LOC100277106 (DUF642 domain-containing protein) in Zea mays [A0A1D6L8I1]

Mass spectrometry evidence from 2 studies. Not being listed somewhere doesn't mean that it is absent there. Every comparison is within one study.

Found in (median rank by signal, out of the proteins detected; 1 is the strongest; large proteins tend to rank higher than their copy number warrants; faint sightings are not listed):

- leaf [rank 290 of 1500 (1 study)]
- embryo [rank 560 of 1700 (1 study)]
- root [rank 690 of 1000 (1 study)]

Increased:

- PEG osmotic stress vs control in tolerant line [leaves of popcorn maize seedlings of the osmotic-tolerant inbred line 1824-2]: 1.5-fold (n=3)

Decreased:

- callus induced from immature embryo (one month) vs immature embryo [callus induced in culture from immature zygotic embryos of maize Tuxpeño VS-535 vs immature zygotic embryos of maize Tuxpeño VS-535]: quantified only in Immature embryo (n=3)
- mature embryo vs immature embryo [mature zygotic embryos of maize Tuxpeño VS-535 vs immature zygotic embryos of maize Tuxpeño VS-535]: quantified only in Immature embryo (n=3)